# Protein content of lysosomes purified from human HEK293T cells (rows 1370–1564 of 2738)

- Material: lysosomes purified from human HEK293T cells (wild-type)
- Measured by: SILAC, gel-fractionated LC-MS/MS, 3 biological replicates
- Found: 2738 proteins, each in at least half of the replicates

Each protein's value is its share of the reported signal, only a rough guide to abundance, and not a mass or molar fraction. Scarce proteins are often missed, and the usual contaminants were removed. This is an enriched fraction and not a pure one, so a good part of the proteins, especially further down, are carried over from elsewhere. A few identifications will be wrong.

EPHB2 (Ephrin type-B receptor 2): 51 ppm, usual location: cell membrane and cell projection; ILK (Scaffold protein ILK): 51 ppm, usual location: cell junction and focal adhesion; ACP1 (Low molecular weight phosphotyrosine protein phosphatase): 51 ppm, usual location: cytoplasm; UTRN (Utrophin): 50 ppm, usual location: postsynaptic cell membrane and cytoplasm; MRPL4 (Large ribosomal subunit protein uL4m): 50 ppm, usual location: mitochondrion; SERPINE2 (Glia-derived nexin): 50 ppm, usual location: secreted and extracellular space; MARK2 (Serine/threonine-protein kinase MARK2): 50 ppm, usual location: cell membrane and cytoplasm; ACAT2 (Acetyl-CoA acetyltransferase, cytosolic): 50 ppm, usual location: cytoplasm and cytosol; PTP4A1 (Protein tyrosine phosphatase type IVA 1): 50 ppm, usual location: cell membrane and early endosome; USP9X (Ubiquitin carboxyl-terminal hydrolase 9X): 50 ppm, usual location: cytoplasm and cytosol; ROCK2 (Rho-associated protein kinase 2): 50 ppm, usual location: cytoplasm and cell membrane; NUP133 (Nuclear pore complex protein Nup133): 50 ppm, usual location: nucleus and nuclear pore complex; ALDH1B1 (Aldehyde dehydrogenase X, mitochondrial): 50 ppm, usual location: mitochondrion; ACVR1 (Activin receptor type-1): 50 ppm, usual location: membrane; MRPL1 (Large ribosomal subunit protein uL1m): 49 ppm, usual location: mitochondrion; LIFR (Leukemia inhibitory factor receptor): 49 ppm, usual location: cell membrane and secreted; PTPN23 (Tyrosine-protein phosphatase non-receptor type 23): 49 ppm, usual location: nucleus and cytoplasm; ARRDC1 (Arrestin domain-containing protein 1): 49 ppm, usual location: cell membrane; PLA2G7 (Platelet-activating factor acetylhydrolase): 49 ppm, usual location: secreted and extracellular space; PCSK1N (ProSAAS): 49 ppm, usual location: secreted and Golgi; VPS35L (VPS35 endosomal protein-sorting factor-like): 49 ppm, usual location: membrane and endosome.
SCYL1 (N-terminal kinase-like protein): 49 ppm, usual location: cytoplasm and cytoskeleton; UBE2V1 (Ubiquitin-conjugating enzyme E2 variant 1): 49 ppm, usual location: nucleus; PSMB3 (Proteasome subunit beta type-3): 49 ppm, usual location: cytoplasm and nucleus; ACVR2A (Activin receptor type-2A): 49 ppm, usual location: cell membrane; NCKAP1 (Nck-associated protein 1): 49 ppm, usual location: cell membrane and cell projection; SRC (Proto-oncogene tyrosine-protein kinase Src): 49 ppm, usual location: cell membrane and mitochondrion; QSOX2 (Sulfhydryl oxidase 2): 49 ppm, usual location: membrane and secreted; PLXNB2 (Plexin-B2): 48 ppm, usual location: cell membrane; KIF20A (Kinesin-like protein KIF20A): 48 ppm, usual location: Golgi and cytoplasm; MRPS9 (Small ribosomal subunit protein uS9m): 48 ppm, usual location: mitochondrion; RPS24 (Small ribosomal subunit protein eS24): 48 ppm, usual location: cytoplasm and nucleus; TMEM237 (Transmembrane protein 237): 48 ppm, usual location: membrane and cell projection; DNAJC3 (DnaJ homolog subfamily C member 3): 48 ppm, usual location: endoplasmic reticulum; WDR41 (WD repeat-containing protein 41): 48 ppm, usual location: cytoplasm; TSPAN10 (Tetraspanin-10): 48 ppm, usual location: cell membrane; APEH (Acylamino-acid-releasing enzyme): 48 ppm, usual location: cytoplasm; LRRC57 (Leucine-rich repeat-containing protein 57): 48 ppm, usual location: membrane; THOC3 (THO complex subunit 3): 48 ppm, usual location: nucleus; ACBD3 (Golgi resident protein GCP60): 48 ppm, usual location: Golgi and mitochondrion; PLPP3 (Phospholipid phosphatase 3): 48 ppm, usual location: cell membrane and basolateral cell membrane; TMEM63B (Mechanosensitive cation channel TMEM63B): 48 ppm, usual location: cell membrane and endoplasmic reticulum.
HAUS6 (HAUS augmin-like complex subunit 6): 48 ppm, usual location: cytoplasm and cytoskeleton; LGALS3BP (Galectin-3-binding protein): 48 ppm, usual location: secreted and extracellular space; SMARCA4 (SWI/SNF-related matrix-associated actin-dependent regulator of chromatin subfamily A member 4): 47 ppm, usual location: nucleus; ARCN1 (Coatomer subunit delta): 47 ppm, usual location: cytoplasm and Golgi; STXBP2 (Syntaxin-binding protein 2): 47 ppm; CTDSPL (CTD small phosphatase-like protein): 47 ppm, usual location: nucleus; COPA (Coatomer subunit alpha): 47 ppm, usual location: cytoplasm and Golgi; HNRNPDL (Heterogeneous nuclear ribonucleoprotein D-like): 47 ppm, usual location: nucleus and cytoplasm; EPHB3 (Ephrin type-B receptor 3): 47 ppm, usual location: cell membrane and cell projection; EIF3I (Eukaryotic translation initiation factor 3 subunit I): 47 ppm, usual location: cytoplasm; TBK1 (Serine/threonine-protein kinase TBK1): 47 ppm, usual location: cytoplasm; RAD23B (UV excision repair protein RAD23 homolog B): 47 ppm, usual location: nucleus and cytoplasm; OSBPL9 (Oxysterol-binding protein-related protein 9): 47 ppm, usual location: late endosome membrane and Golgi; WDR82 (WD repeat-containing protein 82): 47 ppm, usual location: nucleus and chromosome; TYMS (Thymidylate synthase): 47 ppm, usual location: nucleus and cytoplasm; SMARCC1 (SWI/SNF complex subunit SMARCC1): 47 ppm, usual location: nucleus and cytoplasm; SPG11 (Spatacsin): 46 ppm, usual location: cytoplasm and cytosol; ADGRL2 (Adhesion G protein-coupled receptor L2): 46 ppm, usual location: postsynaptic cell membrane; LUC7L (Putative RNA-binding protein Luc7-like 1): 46 ppm; SUPV3L1 (ATP-dependent RNA helicase SUPV3L1, mitochondrial): 46 ppm, usual location: nucleus and mitochondrion; CD46 (Membrane cofactor protein): 46 ppm.
CLNS1A (Methylosome subunit pICln): 46 ppm, usual location: cytoplasm and cytosol; ANXA7 (Annexin A7): 46 ppm; MYO6 (Unconventional myosin-VI): 46 ppm; SFT2D3 (Vesicle transport protein SFT2C): 45 ppm, usual location: membrane; AKR1B1 (Aldo-keto reductase family 1 member B1): 45 ppm, usual location: cytoplasm; TMEM63A (Mechanosensitive cation channel TMEM63A): 45 ppm, usual location: lysosome and early endosome membrane; TFB1M (Dimethyladenosine transferase 1, mitochondrial): 45 ppm, usual location: mitochondrion; AFG3L2 (Mitochondrial inner membrane m-AAA protease component AFG3L2): 45 ppm, usual location: mitochondrion; PSMD13 (26S proteasome non-ATPase regulatory subunit 13): 45 ppm; GJC1 (Gap junction gamma-1 protein): 45 ppm, usual location: cell membrane and cell junction; BPNT2 (Golgi-resident adenosine 3',5'-bisphosphate 3'-phosphatase): 45 ppm, usual location: Golgi; NUP160 (Nuclear pore complex protein Nup160): 45 ppm, usual location: nucleus and nuclear pore complex; NDUFA9 (NADH dehydrogenase [ubiquinone] 1 alpha subcomplex subunit 9, mitochondrial): 45 ppm, usual location: mitochondrion; PPP2CB (Serine/threonine-protein phosphatase 2A catalytic subunit beta isoform): 44 ppm, usual location: cytoplasm and nucleus; CDH2 (Cadherin-2): 44 ppm, usual location: cell membrane and sarcolemma; TEX264 (Testis-expressed protein 264): 44 ppm, usual location: endoplasmic reticulum and cytoplasmic vesicle; LRP5 (Low-density lipoprotein receptor-related protein 5): 44 ppm, usual location: membrane and endoplasmic reticulum; RELT (Tumor necrosis factor receptor superfamily member 19L): 44 ppm, usual location: cell membrane and cytoplasm; MCOLN2 (Mucolipin-2): 44 ppm, usual location: cell membrane and late endosome membrane; LRRC40 (Leucine-rich repeat-containing protein 40): 44 ppm; KHDRBS1 (KH domain-containing, RNA-binding, signal transduction-associated protein 1): 44 ppm, usual location: nucleus and cytoplasm.
CCDC22 (Coiled-coil domain-containing protein 22): 44 ppm, usual location: endosome and cytoplasm; CEP55 (Centrosomal protein of 55 kDa): 44 ppm, usual location: cytoplasm and cytoskeleton; TWF1 (Twinfilin-1): 44 ppm, usual location: cytoplasm and cytoskeleton; DOCK7 (Dedicator of cytokinesis protein 7): 44 ppm, usual location: cell projection and axon; PRMT5 (Protein arginine N-methyltransferase 5): 44 ppm, usual location: cytoplasm and nucleus; NUP88 (Nuclear pore complex protein Nup88): 44 ppm, usual location: nucleus and nuclear pore complex; SOAT1 (Sterol O-acyltransferase 1): 44 ppm, usual location: endoplasmic reticulum; CEP131 (Centrosomal protein of 131 kDa): 43 ppm, usual location: cytoplasm and cytoskeleton; RPL10 (Large ribosomal subunit protein uL16): 43 ppm, usual location: cytoplasm; SERBP1 (SERPINE1 mRNA-binding protein 1): 43 ppm, usual location: cytoplasm and nucleus; MFN2 (Mitofusin-2): 43 ppm, usual location: mitochondrion; GLIPR2 (Golgi-associated plant pathogenesis-related protein 1): 43 ppm, usual location: Golgi; FARSB (Phenylalanine--tRNA ligase beta subunit): 43 ppm, usual location: cytoplasm; TUBGCP2 (Gamma-tubulin complex component 2): 43 ppm, usual location: cytoplasm and cytoskeleton; CLCC1 (Chloride channel CLIC-like protein 1): 42 ppm, usual location: endoplasmic reticulum; LAMB1 (Laminin subunit beta-1): 42 ppm, usual location: secreted and extracellular space; PDCD5 (Programmed cell death protein 5): 42 ppm; FAM3C (Protein FAM3C): 42 ppm, usual location: secreted and cytoplasmic vesicle; KHSRP (Far upstream element-binding protein 2): 42 ppm, usual location: nucleus and cytoplasm; SLC25A12 (Electrogenic aspartate/glutamate antiporter SLC25A12, mitochondrial): 42 ppm, usual location: mitochondrion; VTA1 (Vacuolar protein sorting-associated protein VTA1 homolog): 42 ppm, usual location: cytoplasm and endosome membrane.
ITFG1 (T-cell immunomodulatory protein): 42 ppm, usual location: secreted and membrane; XPO1 (Exportin-1): 42 ppm, usual location: cytoplasm and nucleus; NECTIN2 (Nectin-2): 42 ppm, usual location: cell membrane; HSPA13 (Heat shock 70 kDa protein 13): 42 ppm, usual location: microsome and endoplasmic reticulum; OSBP (Oxysterol-binding protein 1): 42 ppm, usual location: cytoplasm and cytosol; CSNK1D (Casein kinase I isoform delta): 42 ppm, usual location: cytoplasm and nucleus; RFC3 (Replication factor C subunit 3): 42 ppm, usual location: nucleus; CD81 (CD81 antigen): 42 ppm, usual location: cell membrane and basolateral cell membrane; PSMA4 (Proteasome subunit alpha type-4): 42 ppm, usual location: cytoplasm and nucleus; IPO7 (Importin-7): 42 ppm, usual location: cytoplasm and nucleus; TMED2 (Transmembrane emp24 domain-containing protein 2): 42 ppm, usual location: cytoplasmic vesicle membrane and cytoplasmic vesicle; RPS17 (Small ribosomal subunit protein eS17): 41 ppm, usual location: cytoplasm and nucleus; UBXN4 (UBX domain-containing protein 4): 41 ppm, usual location: endoplasmic reticulum and nucleus; TOR1A (Torsin-1A): 41 ppm, usual location: endoplasmic reticulum and nucleus; GAL (Galanin peptides): 41 ppm, usual location: secreted; NARS1 (Asparagine--tRNA ligase, cytoplasmic): 41 ppm, usual location: cytoplasm; DDX17 (Probable ATP-dependent RNA helicase DDX17): 41 ppm, usual location: nucleus and nucleolus; CCNB1 (G2/mitotic-specific cyclin-B1): 41 ppm, usual location: cytoplasm and nucleus; SLC2A6 (Solute carrier family 2, facilitated glucose transporter member 6): 41 ppm, usual location: lysosome; TBCA (Tubulin-specific chaperone A): 41 ppm, usual location: cytoplasm and cytoskeleton; GLT8D1 (Glycosyltransferase 8 domain-containing protein 1): 41 ppm, usual location: membrane.
MAPK1 (Mitogen-activated protein kinase 1): 41 ppm, usual location: cytoplasm and cytoskeleton; ACAA2 (3-ketoacyl-CoA thiolase, mitochondrial): 41 ppm, usual location: mitochondrion; VBP1 (Prefoldin subunit 3): 41 ppm, usual location: cytoplasm and nucleus; KCTD12 (BTB/POZ domain-containing protein KCTD12): 41 ppm, usual location: presynaptic cell membrane and postsynaptic cell membrane; SLC6A8 (Sodium- and chloride-dependent creatine transporter 1): 41 ppm, usual location: cell membrane and apical cell membrane; EFHD2 (EF-hand domain-containing protein D2): 40 ppm, usual location: membrane raft; VPS37C (Vacuolar protein sorting-associated protein 37C): 40 ppm, usual location: late endosome membrane; NDUFV2 (NADH dehydrogenase [ubiquinone] flavoprotein 2, mitochondrial): 40 ppm, usual location: mitochondrion; TMEM168 (Transmembrane protein 168): 40 ppm, usual location: nucleus; PTPRD (Receptor-type tyrosine-protein phosphatase delta): 40 ppm, usual location: membrane; SMCHD1 (Structural maintenance of chromosomes flexible hinge domain-containing protein 1): 40 ppm, usual location: chromosome; SLC39A6 (Zinc transporter ZIP6): 40 ppm, usual location: cell membrane and cell projection; ARF6 (ADP-ribosylation factor 6): 40 ppm, usual location: cytoplasm and cytosol; ATP13A3 (Polyamine-transporting ATPase 13A3): 40 ppm; ZYX (Zyxin): 40 ppm, usual location: cytoplasm and cytoskeleton; CBS (Cystathionine beta-synthase): 40 ppm, usual location: cytoplasm and nucleus; LCLAT1 (Lysocardiolipin acyltransferase 1): 40 ppm, usual location: endoplasmic reticulum; ABCB9 (ABC-type oligopeptide transporter ABCB9): 40 ppm, usual location: lysosome; FLVCR1 (Choline/ethanolamine transporter FLVCR1): 40 ppm, usual location: cell membrane and mitochondrion; TJP2 (Tight junction protein 2): 40 ppm, usual location: cell junction and adherens junction; PLOD2 (Procollagen-lysine,2-oxoglutarate 5-dioxygenase 2): 40 ppm, usual location: rough endoplasmic reticulum membrane.
SRM (Spermidine synthase): 40 ppm; TMTC3 (Protein O-mannosyl-transferase TMTC3): 40 ppm, usual location: membrane and endoplasmic reticulum; MRPL41 (Large ribosomal subunit protein mL41): 39 ppm, usual location: mitochondrion; MYH14 (Myosin-14): 39 ppm; PSMC4 (26S proteasome regulatory subunit 6B): 39 ppm, usual location: cytoplasm and nucleus; MACF1 (Microtubule-actin cross-linking factor 1, isoforms 6/7): 39 ppm; RFC2 (Replication factor C subunit 2): 39 ppm, usual location: nucleus; NAAA (N-acylethanolamine-hydrolyzing acid amidase): 39 ppm, usual location: lysosome and membrane; GOLIM4 (Golgi integral membrane protein 4): 39 ppm, usual location: Golgi and endosome membrane; PDLIM7 (PDZ and LIM domain protein 7): 39 ppm, usual location: cytoplasm and cytoskeleton; COPG1 (Coatomer subunit gamma-1): 39 ppm, usual location: cytoplasm and Golgi; CYB5A (Cytochrome b5): 39 ppm, usual location: endoplasmic reticulum and microsome membrane; ASPH (Aspartyl/asparaginyl beta-hydroxylase): 38 ppm, usual location: endoplasmic reticulum and sarcoplasmic reticulum membrane; KRTCAP2 (Dolichyl-diphosphooligosaccharide--protein glycosyltransferase subunit KCP2): 38 ppm, usual location: endoplasmic reticulum; FIS1 (Mitochondrial fission 1 protein): 38 ppm, usual location: mitochondrion and peroxisome; LIN7A (Protein lin-7 homolog A): 38 ppm, usual location: cell membrane and basolateral cell membrane; MYO10 (Unconventional myosin-X): 38 ppm, usual location: cytoplasm and cytosol; AKAP12 (A-kinase anchor protein 12): 38 ppm, usual location: cytoplasm and cell cortex; TMEM67 (Meckelin): 38 ppm, usual location: cell membrane and endoplasmic reticulum; EWSR1 (RNA-binding protein EWS): 38 ppm, usual location: nucleus and cytoplasm; UCHL5 (Ubiquitin carboxyl-terminal hydrolase isozyme L5): 38 ppm, usual location: cytoplasm and nucleus.
PKN2 (Serine/threonine-protein kinase N2): 38 ppm, usual location: cytoplasm and nucleus; RTCB (RNA-splicing ligase RtcB homolog): 38 ppm, usual location: nucleus and cytoplasm; GSR (Glutathione reductase, mitochondrial): 38 ppm, usual location: mitochondrion and cytoplasm; MGRN1 (E3 ubiquitin-protein ligase MGRN1): 38 ppm, usual location: early endosome and cytoplasm; TTC7B (Tetratricopeptide repeat protein 7B): 38 ppm, usual location: cytoplasm and cytosol; SYT1 (Synaptotagmin-1): 38 ppm, usual location: cytoplasmic vesicle and secretory vesicle membrane; UMAD1 (UBAP1-MVB12-associated (UMA)-domain containing protein 1): 38 ppm; SAMM50 (Sorting and assembly machinery component 50 homolog): 37 ppm, usual location: mitochondrion and cytoplasm; PTGES3 (Prostaglandin E synthase 3): 37 ppm, usual location: cytoplasm; SMU1 (WD40 repeat-containing protein SMU1): 37 ppm, usual location: cytoplasm and nucleus; MARCHF8 (E3 ubiquitin-protein ligase MARCHF8): 37 ppm, usual location: Golgi and endoplasmic reticulum; CYB5B (Cytochrome b5 type B): 37 ppm, usual location: mitochondrion; CLPX (ATP-dependent clpX-like chaperone, mitochondrial): 37 ppm, usual location: mitochondrion; NDUFA13 (NADH dehydrogenase [ubiquinone] 1 alpha subcomplex subunit 13): 37 ppm, usual location: mitochondrion and nucleus; SLC30A1 (Proton-coupled zinc antiporter SLC30A1): 37 ppm, usual location: cell membrane and basolateral cell membrane; PALS1 (Protein PALS1): 37 ppm, usual location: Golgi and cell membrane; TBC1D15 (TBC1 domain family member 15): 37 ppm, usual location: cytoplasm; UBE2K (Ubiquitin-conjugating enzyme E2 K): 37 ppm, usual location: cytoplasm; UNC5C (Netrin receptor UNC5C): 37 ppm, usual location: cell membrane and cell surface; SYP (Synaptophysin): 37 ppm, usual location: cytoplasmic vesicle and secretory vesicle; HS2ST1 (Heparan sulfate 2-O-sulfotransferase 1): 37 ppm, usual location: Golgi.
ATP5MF-PTCD1 (ATP5MF-PTCD1 readthrough): 37 ppm; PLEKHB2 (Pleckstrin homology domain-containing family B member 2): 36 ppm; STX2 (Syntaxin-2): 36 ppm, usual location: membrane; SPTLC2 (Serine palmitoyltransferase 2): 36 ppm, usual location: endoplasmic reticulum; CNIH4 (Protein cornichon homolog 4): 36 ppm, usual location: membrane and endoplasmic reticulum; BMPR1B (Bone morphogenetic protein receptor type-1B): 36 ppm, usual location: cell membrane.